== FMR1 – Synaptic functional regulator FMR1, Bos taurus ==

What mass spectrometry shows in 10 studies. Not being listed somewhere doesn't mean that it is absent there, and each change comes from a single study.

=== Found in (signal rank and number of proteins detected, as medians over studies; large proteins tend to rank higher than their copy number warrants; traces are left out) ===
- 4-6 cell embryo [#400 of 1600 (1 study)]
- 8-12 cell embryo [#590 of 1600 (1 study)]
- embryo [#620 of 1700 (1 study)]
- testis [#1000 of 4400 (1 study)]
- MDBK cells (Bos taurus with Caprine alphaherpesvirus 1) [#1100 of 3100 (1 study)]
- granulosa cells [#1200 of 4100 (1 study)]
- MDBK cells [#1100 of 3100 (1 study)]
- blastocyst [#900 of 2000 (1 study)]
- anterior pituitary [#1300 of 3800 (1 study)]
- cumulus cells [#1300 of 2100 (1 study)]
- arcuate nucleus [#2300 of 4300 (1 study)]
- myoblasts [#2800 of 4800 (1 study)]
- kidney [#2900 of 5200 (1 study)]